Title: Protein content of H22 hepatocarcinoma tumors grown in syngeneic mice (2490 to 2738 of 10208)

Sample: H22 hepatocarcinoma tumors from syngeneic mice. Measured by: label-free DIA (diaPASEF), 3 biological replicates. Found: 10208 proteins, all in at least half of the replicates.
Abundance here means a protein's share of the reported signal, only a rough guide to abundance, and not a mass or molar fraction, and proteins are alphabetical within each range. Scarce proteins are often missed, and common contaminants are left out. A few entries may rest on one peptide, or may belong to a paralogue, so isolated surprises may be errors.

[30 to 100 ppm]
Aak1 [Q3UHJ0]; Aatf [Q9JKX4]; Acad8 [Q9D7B6]; Acot1 [O55137]; Acp2 [P24638]; Acy1 [Q99JW2]; Add1 [Q9QYC0]; Adgre5 [Q9Z0M6]; Afdn [Q9QZQ1].
Ago2 [Q8CJG0]; Agt [P11859]; Ahctf1 [Q8CJF7]; Akr1b8 [P45377]; Aldh3b1 [Q80VQ0]; Ap1g2 [O88512]; Arfgap1 [Q9EPJ9]; Arhgef7 [Q9ES28]; Arih1 [Q9Z1K5].
Arl6ip1 [Q9JKW0]; Armt1 [A6H630]; Atad1 [Q9D5T0]; Atrx [Q61687]; Auh [Q9JLZ3]; Aup1 [P70295]; Aurkb [O70126]; Bag2 [Q91YN9]; Bcat2 [O35855].
Bcl2l13 [P59017]; Bcl7b [Q921K9]; Birc6 [O88738]; Bles03 [Q8VD62]; C1qb [P14106]; Cat [P24270]; Ccna2 [P51943]; Cdc123 [Q8CII2]; Cdk7 [Q03147].
Cemip2 [Q5FWI3]; Cggbp1 [Q8BHG9]; Chlsn [Q9CXL3]; Chmp1a [Q921W0]; Chmp1b2 [Q9CQD4]; Ckmt2 [Q6P8J7]; Cmas [Q99KK2]; Cmc1 [Q9CPZ8]; Commd2 [Q8BXC6].
Commd3 [Q63829]; Cpsf3 [Q9QXK7]; Crnkl1 [P63154]; Crtap [Q9CYD3]; Ctsa [P16675]; Cyp51a1 [Q8K0C4]; Dctn4 [Q8CBY8]; Ddx20 [Q9JJY4]; Dguok [Q9QX60].
Dis3l2 [Q8CI75]; Dlg1 [Q811D0]; Dnaaf10 [Q8BGF3]; Dnajb4 [Q9D832]; Dnajc10 [Q9DC23]; Dnajc19 [Q9CQV7]; Dnajc2 [P54103]; Dock9 [Q8BIK4]; Dpp7 [Q9ET22].
Dr1 [Q91WV0]; Drap1 [Q9D6N5]; Drp2 [Q05AA6]; Dtx3l [Q3UIR3]; Eci2 [Q9WUR2]; Efhd1 [Q9D4J1]; Eif2ak4 [Q9QZ05]; Eif2b2 [Q99LD9]; Eogt [Q8BYW9].
Epb41 [P48193]; Erlin1 [Q91X78]; Exosc1 [Q9DAA6]; Exosc7 [Q9D0M0]; Fam114a2 [Q8VE88]; Fhod1 [Q6P9Q4]; Fkbp15 [Q6P9Q6]; Fnbp1 [Q80TY0]; Fzr1 [Q9R1K5].
Gabarapl1 [Q8R3R8]; Gbp1 [Q01514]; Gbp3 [Q61107]; Gga1 [Q8R0H9]; Gng5 [Q80SZ7]; Golm1 [Q91XA2]; Gpld1 [O70362]; Gsk3b [Q9WV60]; Gss [P51855].
Gtf2b [P62915]; Guk1 [Q64520]; H1-1 [P43275]; Hk3 [Q3TRM8]; Hmmr [Q00547]; Hpf1 [Q8CFE2]; Hspa13 [Q8BM72]; Htatsf1 [Q8BGC0]; Icam1 [P13597].
Ighv1-62-3/Ighv1-72 [P01754]; Ilk [O55222]; Ilkap [Q8R0F6]; Imp4 [Q8VHZ7]; Impdh1 [P50096]; Ints11 [Q9CWS4]; Itpr3 [P70227]; Kdm1a [Q6ZQ88]; Klhdc4 [Q921I2].
Lmf1 [Q3U3R4]; Mafg [O54790]; Mbl2 [P41317]; Mcmbp [Q8R3C0]; Mcpt4 [P21812]; Mcu [Q3UMR5]; Med21 [Q9CQ39]; Mgat1 [P27808]; Mmp9 [P41245].
Mon2 [Q80TL7]; Mrpl22 [Q8BU88]; Mrpl38 [Q8K2M0]; Mrpl39 [Q9JKF7]; Mrps18b [Q99N84]; Mrps25 [Q9D125]; Mtor [Q9JLN9]; Myef2 [Q8C854]; Nadk [P58058].
Ncaph [Q8C156]; Ncf1 [Q09014]; Ncf4 [P97369]; Ndrg3 [Q9QYF9]; Ndufa3 [Q9CQ91]; Ndufa6 [Q9CQZ5]; Ndufb2 [Q9CPU2]; Necap1 [Q9CR95]; Nenf [Q9CQ45].
Nhej1 [Q3KNJ2]; Nid1 [P10493]; Nle1 [Q8VEJ4]; Noct [O35710]; Npc1 [O35604]; Nsun5 [Q8K4F6]; Nt5c3a [Q9D020]; Nt5e [Q61503]; Nudt3 [Q9JI46].
Nup133 [Q8R0G9]; Nup58 [Q8R332]; Osbp [Q3B7Z2]; Oxa1l [Q8BGA9]; P01801 (Ig heavy chain V-III region J606); Paf1 [Q8K2T8]; Pak1ip1 [Q9DCE5]; Parp9 [Q8CAS9]; Pawr [Q925B0].
Pigs [Q6PD26]; Pigu [Q8K358]; Pin1 [Q9QUR7]; Pin4 [Q9CWW6]; Pitpnm1 [O35954]; Pkn1 [P70268]; Pld4 [Q8BG07]; Plek [Q9JHK5]; Pola1 [P33609].
Pola2 [P33611]; Pold1 [P52431]; Polr1a [O35134]; Polr2l [P62876]; Pon2 [Q62086]; Ppp1r12a [Q9DBR7]; Ppp3r1 [Q63810]; Ppp6c [Q9CQR6]; Ppwd1 [Q8CEC6].
Prcp [Q7TMR0]; Prpf31 [Q8CCF0]; Pspc1 [Q8R326]; Ptgr3 [Q8BGC4]; Pus1 [Q9WU56]; Pxn [Q8VI36]; Rab32 [Q9CZE3]; Rab3d [P35276]; Ralgapa1 [Q6GYP7].
Rbbp5 [Q8BX09]; Rbm15 [Q0VBL3]; Rbm27 [Q5SFM8]; Rbm42 [Q91V81]; Rheb [Q921J2]; Riox2 [Q8CD15]; Rmdn3 [Q3UJU9]; Rnf126 [Q91YL2]; Rock2 [P70336].
Rragb [Q6NTA4]; Rragd [Q7TT45]; Rtf1 [A2AQ19]; Sap18 [O55128]; Scrib [Q80U72]; Sel1l [Q9Z2G6]; Selenot [P62342]; Septin8 [Q8CHH9]; Slc12a9 [Q99MR3].
Slc25a22 [Q9D6M3]; Slc35b2 [Q91ZN5]; Slfn9 [B1ARD6]; Slk [O54988]; Smad2 [Q62432]; Smap2 [Q7TN29]; Smarcb1 [Q9Z0H3]; Smcr8 [Q3UMB5]; Ssh3 [Q8K330].
Stag1 [Q9D3E6]; Stk3 [Q9JI10]; Strn3 [Q9ERG2]; Stub1 [Q9WUD1]; Sumo1 [P63166]; Svil [Q8K4L3]; Sympk [Q80X82]; Sytl5 [Q80T23]; Tapbpl [Q8VD31].
Tbl1x [Q9QXE7]; Tbl2 [Q9R099]; Thoc2 [B1AZI6]; Thumpd3 [P97770]; Timm22 [Q9CQ85]; Timm23 [Q9WTQ8]; Timm9 [Q9WV98]; Tm9sf1 [Q9DBU0]; Tmtc3 [Q8BRH0].
Tnnc2 [P20801]; Tnnt1 [O88346]; Tra2b [P62996]; Tradd [Q3U0V2]; Trim47 [Q8C0E3]; Tsfm [Q9CZR8]; U2af1l4 [Q8BGJ9]; Ubl5 [Q9EPV8]; Ubtf [P25976].
Uhrf1 [Q8VDF2]; Urod [P70697]; Usp10 [P52479]; Usp19 [Q3UJD6]; Utp20 [Q5XG71]; Utp6 [Q8VCY6]; Vac14 [Q80WQ2]; Vkorc1l1 [Q6TEK5]; Vma22 [Q8VE99].
Wdhd1 [P59328]; Wdr26 [Q8C6G8]; Wdr45b [Q9CR39]; Wdr6 [Q99ME2]; Yes1 [Q04736]; Yipf4 [Q8C407].